# PLEOSDRAFT_52778 – AAA family ATPase in Pleurotus ostreatus

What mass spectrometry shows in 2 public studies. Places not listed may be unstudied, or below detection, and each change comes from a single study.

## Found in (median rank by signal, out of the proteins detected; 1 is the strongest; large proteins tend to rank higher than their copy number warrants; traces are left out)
cultured cells	no. 870 of 3500 (2 studies, 480 to 1300)

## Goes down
xylose only vs glucose only as carbon source [Pleurotus ostreatus mycelium grown in submerged culture]: 1.7x (n=2)
30% glucose/70% xylose vs glucose only as carbon source [Pleurotus ostreatus mycelium grown in submerged culture]: 1.5x (n=2)